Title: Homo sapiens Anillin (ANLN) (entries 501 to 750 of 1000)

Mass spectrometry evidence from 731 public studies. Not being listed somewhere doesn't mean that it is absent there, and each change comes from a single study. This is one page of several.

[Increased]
- human HEK-293 cells with a doxycycline-inducible GFP-TDP-43 wild type transgene; doxycycline induction of GFP-TDP-43 wild type vs uninduced: 1.5× (n=4)
- human HEK293 cells; COX6B1 knockout vs wild type: 3× (n=3)
- human HEK293 cells; ATP5F1B knockout vs wild type: 2.4× (n=3)
- human HEK293 cells; SDHA knockout vs control: 2.8× (n=3)
- human HEK293 wild-type cells; hypoxia (1% O2, 1 week) vs normoxia (21% O2): 1.9× (n=3)
- human HEK293T cells; MLN4924 (2 µM, 24 h) vs DMSO: 2.3× (n=3)
- human HEK293T cells; chronic heat stress 39 °C for 1 day vs 37 °C, wild type: 1.8× (n=3)
- human HEK293T cells; chronic heat stress 39 °C for 1 day vs 37 °C, Hsp90α knockout: 2.4× (n=3)
- human HEK293T cells; chronic heat stress 39 °C for 4 days vs 37 °C, Hsp90α knockout: 1.6× (n=3)
- human HEK293T cells; miR-34a vs negative control siRNA: 1.4× (n=5)
- human HEK293T cells; abasic-modified miR-34a vs negative control siRNA: 1.6× (n=5)
- human HEK293T cells; MG132 vs DMSO in complete medium: 2.1× (n=4)
- human HEK293T cells; MLN4924 vs DMSO in complete medium: 3× (n=4)
- human HEK293T cells; MG132 vs DMSO in cysteine-free medium: 1.7× (n=4)
- human HEK293T cells; MLN4924 vs DMSO in cysteine-free medium: 2.2× (n=4)
- human Hep3B hepatoma cells with endogenous PNPLA3 (HiBiT-tagged); PNPLA3-I148M vs wild-type PNPLA3: 1.4× (n=8)
- human HFF-1 foreskin fibroblasts; HCMV infection (48 h) vs mock, in wild-type cells: 3.9× (n=4)
- human HFF-1 foreskin fibroblasts; HCMV infection (72 h) vs mock, in wild-type cells: 23× (n=4)
- human HFF-1 foreskin fibroblasts; HCMV infection (48 h) vs mock, in ZAP knockout cells: 5.3× (n=4)
- human HFF-1 foreskin fibroblasts; HCMV infection (72 h) vs mock, in ZAP knockout cells: 4.4× (n=4)
- human HFFF-TERT telomerase-immortalised foreskin fibroblasts; MVA infection (4 h) vs mock-infected: 1.3× (n=2)
- human HFFF-TERT telomerase-immortalised foreskin fibroblasts; MVA infection (8 h) vs mock-infected: 1.4× (n=2)
- human HFFF-TERT telomerase-immortalised foreskin fibroblasts; MVA infection (12 h) vs mock-infected: 1.4× (n=2)
- human HT-1080 cells; NCGC-6782 (1 µM, 24 h) vs DMSO: 2.9× (n=4)
- human hTERT-RPE-1 cells synchronised with palbociclib; 6 h (S phase) vs 0 h after release from palbociclib arrest: 2.3× (n=2)
- human hTERT-RPE-1 cells synchronised with palbociclib; 10 h (G2) vs 0 h after release from palbociclib arrest: 4.5× (n=2)
- human hTERT-RPE-1 cells synchronised with palbociclib; 15 h (M/early G1) vs 0 h after release from palbociclib arrest: 6.3× (n=2)
- H9 human embryonic stem cells differentiating into induced neurons by NGN2 induction; day 1 vs day 0 of neuronal differentiation: 2.2× (n=2)
- human iPSC-derived NGN2-induced glial-free excitatory neurons (igNeurons) differentiated from iPSCs; day 40 neurons vs undifferentiated iPSCs: 1.6× (n=3)
- human induced pluripotent stem cells 201B7 vs human dermal fibroblasts HDF1388 in culture; iPSC 201B7 vs parental dermal fibroblasts: 2.5× (n=3)
- small extracellular vesicles from the supernatant of human iPSC-derived astrocytes; JC polyomavirus infection (day 28) vs mock infection: quantified only in JCPyV D28 (n=4)
- human induced pluripotent stem cells differentiated into keratinocytes in culture; passage 0 vs day 17 of differentiation: 2.8× (n=5)
- human NGN3-inducible iPSC-derived neurons (NGN3m line) differentiated in culture; day 1 vs day 0 of doxycycline-induced NGN3 differentiation: 5.6× (n=3)
- human JMSU1 bladder cancer cells; erdafitinib-resistant vs parental: 1.6× (n=3)
- human K029A melanoma cells; pitavastatin plus GGPP vs pitavastatin alone, in BRAF-inhibitor resistant cells: 1.9× (n=3)
- human K562 cells separated by centrifugal elutriation; G2 phase vs G1 phase: 1.6× (n=3)
- human KGN granulosa tumor cells; PUM2 siRNA vs non-targeting siRNA: 1.5× (n=3)
- early-stage non-small cell lung cancer tumours; squamous cell carcinoma vs adenocarcinoma: 1.5× (n=32)
- early-stage non-small cell lung cancer tumours; large cell carcinoma vs adenocarcinoma: 1.9× (n=22)
- early-stage non-small cell lung cancer tumours; large cell neuroendocrine carcinoma vs adenocarcinoma: 1.6× (n=10)
- human MCF7 breast cancer cells; tamoxifen-resistant (TAMR) vs parental, both serum-starved and unstimulated: 2.7× (n=3)
- human MDA-MB-231 breast cancer cells; Melbourne Medium vs conventional DMEM, both in 2D culture: 5× (n=4)
- human MDA-MB-231 breast cancer cells; actinomycin D (18 h) vs untreated: 1.6× (n=5)
- human MDA-MB-231 breast cancer cells; CX-5461 (18 h) vs untreated: 1.8× (n=5)
- human MDA-MB-231 triple-negative breast cancer cells; TR-57 (150 nM, 48 h) vs DMSO vehicle: 2.3× (n=11)
- human MDA-MB-231 breast cancer cells vs human MCF-10A breast epithelial cells; MDA-MB-231 triple-negative breast cancer cells vs non-tumorigenic MCF-10A cells: 32× (n=9)
- human MDA-MB-435 cells; CPYPP (10 µM, 24 h) vs untreated: 2.2× (n=2)
- human MEL202 uveal melanoma cells with SF3B1 R625G mutation; talazoparib (50 nM, 48 h) vs DMSO: 2× (n=3)
- human OPM2 multiple myeloma cells; 3 nM carfilzomib (16 h) vs DMSO: 1.5× (n=3)
- human OV231 ovarian cancer cells; wheldone (1 µM, 24 h) vs DMSO: 1.5× (n=3)
- human OV81.2 ovarian cancer cells; wheldone (1 µM, 24 h) vs DMSO: 1.6× (n=3)
- human OVCAR3 ovarian cancer cells; wheldone (1 µM, 24 h) vs DMSO: 1.8× (n=3)
- human PaTu-8902 pancreatic cancer cells; 500 nM brequinar (24 h) vs DMSO: 1.5× (n=3)
- human PaTu-8902 pancreatic cancer cells; 5 uM brequinar (24 h) vs DMSO: 1.7× (n=3)
- human PaTu-8902 pancreatic cancer cells; 500 nM brequinar (7 days) vs DMSO: 2.2× (n=3)
- human PaTu-8902 pancreatic cancer cells; 5 uM brequinar (7 days) vs DMSO: 3.7× (n=3)
- human PC3 prostate cancer cells vs human RWPE-1 benign prostate epithelial cells; PC3 prostate cancer cells vs benign RWPE-1 cells, both in MEM: 3.7× (n=3)
- human RD embryonal rhabdomyosarcoma cells; STAU1 knockdown vs control: 3.1× (n=3)
- human induced pluripotent stem cell-derived retinal pigment epithelium monolayers; 48 h after enzymatic dissociation vs undissociated monolayer: 2.7× (n=3)
- human RPE1 cells arrested in G1 with palbociclib; palbociclib alone (enlarged) vs palbociclib plus Torin1 for 6 days: 4.5× (n=3)
- human RPE1 cells arrested in G1 with palbociclib; enlarged cells vs contact-inhibited cells, both in palbociclib for 6 days: 4.4× (n=3)
- human RWPE-1 benign prostate epithelial cells; KSFM vs MEM culture medium in RWPE-1 cells: 2.6× (n=3)
- human SEM B-cell acute lymphoblastic leukemia cells carrying an auxin-inducible degron on CTCF; CTCF degradation by IAA (24 h) vs untreated: 1.4× (n=3)
- human SEM B-cell acute lymphoblastic leukemia cells carrying an auxin-inducible degron on CTCF; CTCF degradation by IAA (48 h) vs untreated: 1.5× (n=3)
- human SK-N-BE2 neuroblastoma cells; VZV infection (48 h) vs uninfected: 1.7× (n=12)
- human SK-N-BE2 neuroblastoma cells; VZV infection (30 h) vs uninfected: 1.9× (n=4)
- human SKOV3-IP1 ovarian cancer cells; 500 nM decitabine vs untreated: 2× (n=3)
- human SUM159 breast cancer cells; MZ1-resistant vs parental: 2.2× (n=4)
- human SW620 colorectal cancer cells; oxaliplatin vs untreated, both with OGT knockdown: 7.2× (n=3)
- human SW620 colorectal adenocarcinoma cells expressing HLA-A*03:01; chemotherapy vs DMSO: 1.5× (n=3)
- human U251 glioblastoma cells; 10 µM ALGERNON (72 h) vs untreated: 2.1× (n=3)
- human U251 glioblastoma cells under continuous temozolomide treatment; temozolomide for 3 days vs untreated: 1.6× (n=5)
- human U251 glioblastoma cells under continuous temozolomide treatment; temozolomide for 6 days vs untreated: 1.9× (n=5)
- human U251 glioblastoma cells under continuous temozolomide treatment; temozolomide for 21 days vs untreated: 1.5× (n=5)
- human U-2 OS osteosarcoma cells; CPSF6 knockdown vs non-silencing control, both at 32 °C: 2.9× (n=4)
- human U-2 OS osteosarcoma cells; 32 °C vs 37 °C in CPSF6 knockdown cells: 2.3× (n=4)
- chromatin fraction of human U2OS ARH3 knockout cells; olaparib vs DMSO, both ARH3 knockout with 90 min H2O2: 1.6× (n=4)

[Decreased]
- human 1BR3-hTERT immortalized fibroblasts; 6 Gy irradiation (48 h) vs untreated, in PBRM1 knockout cells: 3.8× (n=2)
- human 22Rv1 prostate cancer cells; PeS-9 (4 µM, 48 h) vs DMSO vehicle: 1.7× (n=3)
- human A375 melanoma cells; gemcitabine plus JNK-IN-8 vs gemcitabine alone: 3.2× (n=3)
- human A375 melanoma cells; vemurafenib (24 h) vs untreated: 3.2× (n=3)
- human A375 melanoma cells; riboflavin-deficient vs 1 µM riboflavin medium, 144 h: 2.8× (n=5)
- BRAF-inhibitor-resistant human A375R melanoma cells selected with PLX4032; CR-1-31-B (10 nM, 36 h) vs DMSO: 2× (n=4)
- human A431 epidermoid carcinoma cells; gefitinib (24 h) vs untreated, both with control siRNA: 1.4× (n=3)
- human A431 epidermoid carcinoma cells; gefitinib (48 h) vs untreated, both with control siRNA: 1.9× (n=3)
- human A431 epidermoid carcinoma cells; gefitinib (48 h) vs untreated, both with BCL6 siRNA: 1.4× (n=3)
- human A549 lung adenocarcinoma cells pre-treated with interferon alpha; RTCB knockout vs non-targeting control, both pre-treated with interferon alpha: 1.5× (n=4)
- human A549 lung adenocarcinoma cells; bleomycin (60 ug/mL, 72 h) vs DMSO control: 1.9× (n=5)
- human A549 lung adenocarcinoma cells; dexamethasone (1 µM, 48 h) vs untreated: 2× (n=4)
- human A549 cells; influenza A virus infection (18 h) vs mock: 2× (n=3)
- human A549 lung carcinoma cells; cisplatin vs dimethylformamide vehicle: 2× (n=5)
- human A549-ACE2 cells; tubercidin vs DMSO, SARS-CoV infected: 5.3× (n=4)
- human A549-ACE2 cells; tubercidin vs DMSO, SARS-CoV-2 infected: 5.9× (n=4)
- human A673 Ewing sarcoma cells with doxycycline-inducible EWSR1-FLI1 shRNA; doxycycline-induced EWSR1-FLI1 knockdown vs untreated: 1.6× (n=3)
- differentiated polarized monolayers of human ARPE-19 cells; LPS (24 h) vs untreated: 2× (n=3)
- human BT474 breast cancer cells; 20 µM E2 vs untreated: 2.6× (n=4)
- human BxPC-3 pancreatic ductal adenocarcinoma cells; RS-35d (20 µM, 24 h) vs DMSO vehicle: 4.1× (n=3)
- human CHLA-10 Ewing sarcoma cells with doxycycline-inducible EWSR1-FLI1 shRNA; doxycycline-induced EWSR1-FLI1 knockdown vs untreated: 1.7× (n=3)
- primary human intrahepatic cholangiocytes grown in culture; 1 µM Compound X (18 h) vs DMSO vehicle: 1.6× (n=3)
- primary human intrahepatic cholangiocytes grown in culture; 3 µM Compound X (18 h) vs DMSO vehicle: 2.4× (n=3)
- 10-week cortical organoids differentiated from human induced pluripotent stem cells vs human induced pluripotent stem cells (UCLiOO017-A-1 line); cortical organoids (IDMA medium) vs undifferentiated iPSCs: quantified only in iPSC (n=3)
- cultured human cells (FamC set); Torin vs DMSO: 1.6× (n=4)
- cultured human cells (FamB set); Torin vs DMSO: 1.6× (n=4)
- cultured human cells; FBL knockdown vs scrambled control, 96 h: 1.6× (n=3)
- human neural stem cells differentiated in culture for 14 days vs human neural stem cells in culture; 14 days of differentiation (PBS) vs undifferentiated: 2.3× (n=3)
- human DU145 prostate cancer cells; menadione vs untreated: 1.5× (n=4)
- human DU145 prostate cancer cells; GC7 vs untreated: 2× (n=3)
- FACS-sorted erythroid cells from in vitro differentiation of human CD34+ hematopoietic stem and progenitor cells; orthochromatic stage vs polychromatophilic stage: 3.5× (n=4)
- human EW-1 Ewing sarcoma cells with doxycycline-inducible EWSR1-FLI1 shRNA; doxycycline-induced EWSR1-FLI1 knockdown vs untreated: 1.5× (n=3)
- patient-derived GNS166 glioma stem cells cultured as adherent neural stem cell cultures; 5 µM FRB44 vs untreated: 3.4× (n=4)
- patient-derived GNS166 glioma stem cells cultured as adherent neural stem cell cultures; 5 µM FRB56 vs untreated: 4.1× (n=4)
- human GSC456 glioblastoma stem cells; YRDC knockdown vs control knockdown, both in high threonine medium: 1.5× (n=4)
- human HCC827 lung adenocarcinoma cells; gefitinib-resistant HCC827/GR vs parental HCC827: 4.2× (n=3)
- human HCCLM3 hepatocellular carcinoma cells; TGFB1 (10 ng/mL, 48 h) vs untreated: 2× (n=3)
- human HCT116 cells with auxin-inducible degron-tagged UPF1; auxin-induced UPF1 depletion (18 h) vs DMSO: 1.5× (n=5)
- human HCT116 cells with auxin-inducible degron-tagged UPF1; auxin-induced UPF1 depletion (24 h) vs DMSO: 1.8× (n=4)
- human HEK293 cells grown on glucose medium; Orf9b expression vs mock, in TOM70 knockdown cells: quantified only in TOM70 KD mock (n=4)
- human HEK293T cells; cysteine-free medium vs complete medium (24 h): 1.7× (n=4)
- immortalized human gingival keratinocyte HGEK-16 cells; HK83 Δhcp vs wild-type HK83, both with A. actinomycetemcomitans JP2: 2.3× (n=6)
- human HMC3 microglial cells; narciclasine (24 h) vs DMSO: 2.1× (n=3)
- human HMC3 microglial cells; Torin2 (24 h) vs DMSO: 2.5× (n=3)
- human Hs578T breast cancer cells; CD44 siRNA knockdown vs control: 1.5× (n=3)
- human HT-1080 fibrosarcoma cells; miR-940 overexpression vs control pre-miR transfection: 3.6× (n=4)
- human HT-1080 fibrosarcoma cells; RSL3 vs vehicle (DMSO): 1.6× (n=3)
- human HT29 colorectal cancer cells; PHD2 and GSTP1 double knockout vs control: 2.3× (n=3)
- human hTERT RPE-1 retinal pigment epithelial cells; ionizing radiation-induced senescence vs proliferating cells: 12× (n=4)
- human Huh7 hepatoma cells; MERS-CoV infection (24 h) vs mock: 1.4× (n=3)
- NP-40-insoluble fraction of human IMR90 lung fibroblasts; replicative senescent vs proliferative: 2.5× (n=4)
- NP-40-insoluble fraction of human IMR90 lung fibroblasts; replicative senescent vs proliferative, both ATP-supplemented: 2.7× (n=4)
- NP-40-soluble fraction of human IMR90 lung fibroblasts; replicative senescent vs proliferative: 2.2× (n=4)
- NP-40-soluble fraction of human IMR90 lung fibroblasts; replicative senescent vs proliferative, both ATP-supplemented: 2.2× (n=4)
- total lysate of human IMR90 lung fibroblasts; replicative senescent vs proliferative: 2.3× (n=4)
- proliferative early-passage human IMR90 lung fibroblasts; Inflachromene (5 days) vs untreated: quantified only in untreated (n=3)
- proliferative early-passage human IMR90 lung fibroblasts; serum starvation (0.01% FBS, 1 day) vs complete medium: 10× (n=3)
- proliferative early-passage human IMR90 lung fibroblasts; hydrogen peroxide (2 h, lysed 24 h later) vs untreated: 4.1× (n=3)
- human IMR90 lung fibroblasts; replicative senescence vs proliferative cells: 2.1× (n=4)
- human hiPSC-derived Ngn2-induced neurons vs human hiPSCs; Ngn2-induced neurons (18 days) vs hiPSCs: 14× (n=2)
- H9 human embryonic stem cells differentiating into induced neurons by NGN2 induction; day 4 vs day 0 of neuronal differentiation: 2.8× (n=2)
- H9 human embryonic stem cells differentiating into induced neurons by NGN2 induction; day 6 vs day 0 of neuronal differentiation: 3.1× (n=2)
- H9 human embryonic stem cells differentiating into induced neurons by NGN2 induction; day 8 vs day 0 of neuronal differentiation: 5.4× (n=2)
- H9 human embryonic stem cells differentiating into induced neurons by NGN2 induction; day 10 vs day 0 of neuronal differentiation: 5.3× (n=2)
- H9 human embryonic stem cells differentiating into induced neurons by NGN2 induction; day 12 vs day 0 of neuronal differentiation: 5× (n=2)
- human iPSC-derived NGN2-induced glial-free excitatory neurons (igNeurons) differentiated from iPSCs; 9 days of differentiation vs undifferentiated iPSCs: quantified only in iPSC day 0 (n=3)
- human iPSC-derived cells carrying doxycycline-inducible NGN2, cultured feeder-free; day 7 of neuronal induction vs undifferentiated iPSCs: quantified only in iPSC (n=3)
- human iPSC-derived cells carrying doxycycline-inducible NGN2, cultured feeder-free; day 14 of neuronal induction vs undifferentiated iPSCs: 19× (n=3)
- human enteroid-derived intestinal epithelial cell monolayers vs human 3D intestinal enteroids; 2D monolayer vs 3D enteroid, both in organoid growth medium: quantified only in 3D OGM (n=3)
- human iPSC-derived cardiomyocytes; day 60 vs day 5 of maturation, wild type: 4.7× (n=3)
- human iPSC-derived cardiomyocytes; day 60 vs day 5 of maturation, cTnC D65A mutant: 3.7× (n=3)
- human induced pluripotent stem cells differentiated into keratinocytes in culture; day 17 of differentiation vs day 0: 2.9× (n=5)
- human KOLF2.1J iPSCs differentiated into neurons in culture; day 7 of neuronal differentiation vs undifferentiated iPSCs: 6.9× (n=5)
- human KOLF2.1J iPSCs differentiated into neurons in culture; day 10 of neuronal differentiation vs undifferentiated iPSCs: 5.4× (n=5)
- human KOLF2.1J iPSCs differentiated into neurons in culture; day 14 of neuronal differentiation vs undifferentiated iPSCs: 4.9× (n=5)
- human KOLF2.1J iPSCs differentiated into neurons in culture; day 21 of neuronal differentiation vs undifferentiated iPSCs: 4× (n=5)
- human NGN3-inducible iPSC-derived neurons (NGN3m line) differentiated in culture; day 5 vs day 0 of doxycycline-induced NGN3 differentiation: 7.1× (n=3)
- human NGN3-inducible iPSC-derived neurons (NGN3m line) differentiated in culture; day 5 vs day 3 of doxycycline-induced NGN3 differentiation: 6.5× (n=3)
- human Ff-I01 iPSCs differentiated into hepatocyte-like cells in 2D culture; day 4 of differentiation vs day 0 iPSCs: 2.3× (n=2)
- human Ff-I01 iPSCs differentiated into hepatocyte-like cells in 2D culture; day 7 of differentiation vs day 0 iPSCs: 2.1× (n=3)
- human Ff-I01 iPSCs differentiated into hepatocyte-like cells in 2D culture; day 9 of differentiation vs day 0 iPSCs: 1.6× (n=3)
- human Ff-I01 iPSCs differentiated into hepatocyte-like cells in 2D culture; day 11 of differentiation vs day 0 iPSCs: 3.4× (n=3); this study has 3 more such comparisons
- human K029A melanoma cells; pitavastatin (24 h) vs DMSO, in BRAF-inhibitor resistant cells: 1.8× (n=3)
- human K562 cells with SNORD98 gene inactivated; PMA vs untreated, in SNORD98-inactivated cells: quantified only in SNORD98 KO untreated (n=4)
- human K562 cells with SNORD91A gene inactivated; PMA vs untreated, in SNORD91A-inactivated cells: quantified only in SNORD91A KO untreated (n=4)
- NP-40-soluble proteins of human K562 cells; heat shock (0 h recovery) vs mock shock: 1.6× (n=3)
- NP-40-soluble proteins of human K562 cells; heat shock (1 h recovery) vs mock shock: 1.5× (n=3)
- NP-40-soluble proteins of human K562 cells; heat shock (2 h recovery) vs mock shock: 1.3× (n=3)
- NP-40-soluble proteins of human K562 cells; heat shock (3 h recovery) vs mock shock: 1.3× (n=3)
- lysosomes isolated by Lyso-IP from human K562 CRISPRi cells (total lysosomal extract); ATP6V1E1 knockdown vs non-targeting control: 1.9× (n=3)
- human K562 chronic myeloid leukemia cells and their imatinib-resistant derivative ImR; imatinib-resistant ImR vs parental K562, both drug-free: 1.5× (n=4)
- immortalized human KM155C25 skeletal muscle satellite cells; differentiation day 1 (24 h) vs proliferating myoblasts (day -1): 2.5× (n=3)
- immortalized human KM155C25 skeletal muscle satellite cells; differentiation day 2 (48 h) vs proliferating myoblasts (day -1): 3.9× (n=3)
- immortalized human KM155C25 skeletal muscle satellite cells; differentiation day 3 (72 h) vs proliferating myoblasts (day -1): 4.2× (n=3)
- immortalized human KM155C25 skeletal muscle satellite cells; differentiation day 4 (96 h) vs proliferating myoblasts (day -1): 4.3× (n=3)
- human LNCaP prostate cancer cells vs human RWPE-1 benign prostate epithelial cells; LNCaP prostate cancer cells vs benign RWPE-1 cells, both in MEM: 1.7× (n=3)
- human LNCaP cells grown in charcoal-stripped serum medium; 10 nM R1881 vs ethanol vehicle: 3.3× (n=3)
- human LNCaP cells; compound T (48 h) vs DMSO: 3.7× (n=3)
- human MCF7 breast cancer cells; STARD7 shRNA knockdown vs control shRNA: 4.6× (n=3)
- human MDA-MB-231 breast cancer cells; CD44 siRNA knockdown vs control: 1.6× (n=3)
- human MDA-MB-231 breast cancer cells; palbociclib (7 days) vs DMSO, in serum-containing medium: 3.8× (n=2)
- human MDA-MB-231 breast cancer cells; palbociclib (7 days) vs DMSO, serum-free medium for the last 24 h: 4.1× (n=3)
- serum-free culture medium of human MDA-MB-231 breast cancer cells; palbociclib (7 days) vs DMSO: 1.7× (n=3)
- human MDA-MB-231 breast cancer cells; 500 nM HSND80 (24 h) vs DMSO: 3.7× (n=4)
- Mel-167 circulating melanoma tumor cell line with doxycycline-inducible CTTN shRNA; doxycycline-induced CTTN knockdown vs uninduced: 3.8× (n=3)
- human mesenchymal stem cells during induced adipogenic differentiation; day 2 vs day 0 of adipogenic induction, no inhibitor: 4.9× (n=3)
- human MIA PaCa-2 pancreatic cancer cells; JPH203 vs untreated: 1.7× (n=3)
- human MM.1S multiple myeloma cells; palbociclib (24 h) vs DMSO: 2.9× (n=2)
- human MM.1S multiple myeloma cells; YKL-06-102 (24 h) vs DMSO: 2.3× (n=2)
- extracellular vesicles secreted by human MOLM-14 acute myeloid leukemia cells; 100 nM crenolanib vs DMSO control: 2.5× (n=3)
- extracellular vesicles secreted by human MOLM-14 acute myeloid leukemia cells; 10 nM crenolanib plus 50 nM HPI-1 vs DMSO control: 1.9× (n=3)
- human NB1 neuroblastoma cells; ALKAL2 with lorlatinib vs ALKAL2 alone, 24 h: 1.5× (n=2)
- human NCI-H1944 lung adenocarcinoma cells; IFN-γ (48 h) vs no IFN-γ, both with negative control siRNA: 1.7× (n=3)
- human NCI-H1944 lung adenocarcinoma cells; IFN-γ (24 h) vs no IFN-γ, both with PTP4A1 siRNA: 1.5× (n=3)
- human NCI-H1944 lung adenocarcinoma cells; IFN-γ (48 h) vs no IFN-γ, both with PTP4A1 siRNA: 2.8× (n=3)
- human NCI-H1975 lung carcinoma cells; TGF-beta (24 h) vs unstimulated: quantified only in H1975 unstimulated (n=3)
- human OMM2.5 uveal melanoma cells expressing Cas9 with a doxycycline-inducible CDS2 sgRNA; doxycycline-induced CDS2 knockout vs DMSO vehicle: 3.7× (n=3)
- human PANC-1 pancreatic cancer cells; RMC-7977 (24 h) vs DMSO: 2.2× (n=3)
- human PANC-1 pancreatic cancer cells; RMC-7977 (168 h) vs DMSO: 2× (n=3)
- pancreatic cells differentiated in vitro from human embryonic stem cell line HUES8; day 59 duct-like organoids vs day 13 pancreatic progenitors: 1.7× (n=3)
- human PC3 cells; compound T (48 h) vs DMSO: 4.1× (n=3)
- human PC-3 prostate cancer cells; β-boswellic acid (50 µM, 48 h) vs untreated: 2.2× (n=3)
- human ReNcell neural stem cells differentiated into neurons; day 3 vs day 0 of neuronal induction, 2D culture: 7.3× (n=2)
- human ReNcell neural stem cells differentiated into neurons; day 8 vs day 0 of neuronal induction, 2D culture: 6.8× (n=2)
- human ReNcell neural stem cells differentiated into neurons; day 18 vs day 0 of neuronal induction, 2D culture: 3.6× (n=2)
- human ReNcell neural stem cells differentiated into neurons; day 3 vs day 0 of neuronal induction, 3D culture: 2× (n=2)
- human SH-SY5Y neuroblastoma cells; differentiated vs undifferentiated, wild type: 1.6× (n=3)
- human SH-SY5Y neuroblastoma cells; differentiation for 10 days vs undifferentiated, wild type: 29× (n=3)
- human SKBR3 cells; 10-fold excess cysteine vs complete medium (24 h): 1.8× (n=3)
- human pluripotent stem cells differentiating into cerebral organoids; 8 days vs 0 min of differentiation: 1.5× (n=4)
- human SW1222 colorectal cancer cells; hypoxia vs normoxia, both at pH 6.4: 1.8× (n=3)
- human SW480 colorectal cancer cells; miR-195-5p mimic vs negative control mimic: 2.3× (n=3)
- human SW480 colorectal cancer cells; miR-497-5p mimic vs negative control mimic: 3.2× (n=3)
- human SW620 colorectal adenocarcinoma cells vs human SW480 colorectal adenocarcinoma cells; SW620 vs SW480 cells: 1.8× (n=3)
- human T-5H-FC#1 myxoid liposarcoma model cells transduced with lentiviral shRNA, grown as adherent monolayer cultures; GPX1 shRNA knockdown vs non-targeting control shRNA: 2× (n=3)
- human THP-1 cells; Semliki Forest virus infection vs mock: 3.3× (n=4)
- human U2OS osteosarcoma cells; Nutlin-3a (24 h) vs DMSO, in parental cells: 3.7× (n=10)
- human UM-Chor1 chordoma cells expressing Cas9; TBXT-inhibiting DARPin D4 vs control DARPin E3_5, both with non-targeting sgRNA: 2.7× (n=3)
- human UM-Chor1 chordoma cells expressing Cas9; TBXT-inhibiting DARPin D4 vs control DARPin E3_5, both with IGFBP3 knockout: 3.2× (n=3)
- human VL-17A cells (HepG2 derivative overexpressing alcohol dehydrogenase and CYP2E1); 100 mM ethanol for 48 h vs untreated: 2× (n=5)
- human WI-38 fibroblast cells; aging vs control: 8.4×

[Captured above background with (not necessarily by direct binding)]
- synthetic peptide pull-downs from human A375 melanoma cell lysate; RUNX1 Leu276 peptide pull-down vs beads only: 6× (n=3)
- streptavidin pull-downs of biotinylated proteins from human A375 melanoma cells expressing miniTurbo-tagged SOX10 vs streptavidin pull-downs of biotinylated proteins from human A375 melanoma cells expressing nuclear-localized miniTurbo; N-terminal miniTurbo-SOX10 pull-down vs NLS-miniTurbo control: quantified only in mT-SOX10 (n=3)
- anti-HA pull-downs of lysate from human BT549 breast cancer cells; HA-Ub-PA probe pull-down vs no-probe control: 2.6× (n=2)
- BioID proximity-labeling pull-downs from human Flp-In T-REx 293 cells; BirA-ADAR1 p110 vs BirA-GFP, both poly(I:C) treated: quantified only in p110 poly(I:C) (n=3)
- biotinylated DNA pull-downs from nuclear extracts of human glioblastoma stem cells; IQGAP3 promoter region 1 DNA pull-down vs control pull-down: 14× (n=2)
- biotinylated DNA pull-downs from nuclear extracts of human glioblastoma stem cells; IQGAP3 promoter region 2 DNA pull-down vs control pull-down: 15× (n=2)
- anti-HA pull-downs from formaldehyde-crosslinked human HAP1 cells; SRBD1-HA pull-down vs parental cells without HA tag: 6.7× (n=4)
- nascent DNA iPOND pull-downs from human HCT116 cells; EdU-biotin nascent DNA pull-down vs no biotin-azide control: quantified only in untreated (n=3)
- pull-downs from the nuclear fraction of DSP-crosslinked human HEK293-F cells; anti-CCT3 IP vs mock IgG IP, nuclear fraction: quantified only in nucleus CCT3 (n=4)
- anti-GFP chromatin pull-downs from human HEK293T cells with doxycycline-induced GFP-tagged protein; ZBTB7A-GFP pull-down vs GFP alone: quantified only in ZBTB7A-GFP (n=2)
- BioID streptavidin pull-downs from human HEK293T cells; TRMT112-BirA* pull-down vs BirA* alone: 3.2× (n=5)
- BioID streptavidin pull-downs from human HEK293T cells; TRMT112-BirA* pull-down vs eGFP-BirA*: 2.6× (n=5)
- streptavidin pull-downs of biotinylated proteins from human HEK293T cells expressing miniTurbo fusions; MAFG miniTurbo pull-down (DMSO) vs NLS-miniTurbo control: 8.6× (n=2)
- neutravidin pull-downs of biotinylated proteins from human NB4 cells expressing BirA ligase; C/EBPα p42-BirA vs BirA alone: 3.9× (n=8)
- streptavidin pull-downs from human U2OS cell lines stably expressing TurboID constructs; TurboID-PML wild type vs TurboID alone: 10× (n=3)
- streptavidin pull-downs from human U2OS cell lines stably expressing TurboID constructs; TurboID-PML 3MAS mutant vs TurboID alone: 12× (n=3)
- streptavidin pull-downs from human U2OS cell lines stably expressing TurboID constructs; TurboID-PML wild type vs TurboID alone, both with arsenic trioxide: 83× (n=3)
- EdU-labelled nascent chromatin captured by iPOC from human U2OS cells; EdU-labelled nascent chromatin capture vs no-EdU control: 3.3× (n=6)
- anti-GFP pull-downs from human U2OS cells; GFP-TPX2 pull-down vs GFP alone: quantified only in GFP-TPX2 (n=3)
- streptavidin pull-downs from human U2OS Flp-In T-REx cells expressing TurboID fusions, induced with tetracycline for 24 h; TurboID-Δ133p53α pull-down vs TurboID alone: 2.3× (n=3)
- streptavidin pull-downs from human U2OS Flp-In T-REx cells expressing TurboID fusions, induced with tetracycline for 24 h; TurboID-Δ40p53α pull-down vs TurboID alone: 5× (n=3)

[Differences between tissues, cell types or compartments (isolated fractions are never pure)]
- Homo sapiens A549 cells; late vs early endosomes, infected without amphotericin B: 1.9× lower (n=3)
- cortical brain tissue of healthy adult humans; isolated cerebral vessels vs bulk cortical tissue: 23× lower (n=4)
- Homo sapiens; immortalized HCMEC/D3 cells vs primary HBMVEC: 3.3× higher (n=3)
- Homo sapiens HEK293F cells; nuclear fraction vs cytoplasmic fraction: 3.7× higher (n=4)
- human HEK293T cells expressing cleavable epitope-tagged SEC61b; microsomes vs cell lysate: 1.5× lower (n=3)
- Homo sapiens; HepG2 cells vs PH5CH hepatocytes: 16× lower (n=3)
- Homo sapiens; HLE cells vs PH5CH hepatocytes: 1.5× lower (n=3)
- extracellular vesicles from conditioned medium of human Jurkat cells; 100,000 g pellet vs 10,000 g pellet: 2.5× lower (n=3)
- Homo sapiens; KURAMOCHI vs NIHOVCAR3 cells: 1.8× lower (n=6)
- Homo sapiens; KURAMOCHI vs CAOV3 cells: 2.1× lower (n=6)
- extracellular vesicles from human MDA-MB-231 breast cancer cells; MoVes vs small EVs: 2.8× higher (n=3)